Title: Os04g0131900 (OSJNBb0080H08.21 protein), Oryza sativa [Q7XRN9]

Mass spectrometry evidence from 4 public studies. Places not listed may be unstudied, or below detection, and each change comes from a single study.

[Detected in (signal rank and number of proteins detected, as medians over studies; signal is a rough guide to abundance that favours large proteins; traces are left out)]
- leaf [#3100 of 7000 (2 studies, 3000 to 3300)]
- shoot (Oryza sativa with Rhizoctonia solani) [#2600 of 4300 (1 study)]
- shoot [#2700 of 4300 (1 study)]
- seed [#3900 of 6000 (1 study)]

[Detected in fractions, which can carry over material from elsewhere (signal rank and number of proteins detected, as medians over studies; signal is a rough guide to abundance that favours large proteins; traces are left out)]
- etiolated seedling, plasma membrane [#250 of 1500 (1 study)]
- shoot, extracellular vesicles [#600 of 3900 (1 study)]
- shoot, extracellular vesicles (Oryza sativa with Rhizoctonia solani) [#580 of 3300 (1 study)]

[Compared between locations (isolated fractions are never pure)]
- Oryza sativa; seed vs leaf: 1.7x lower (n=3)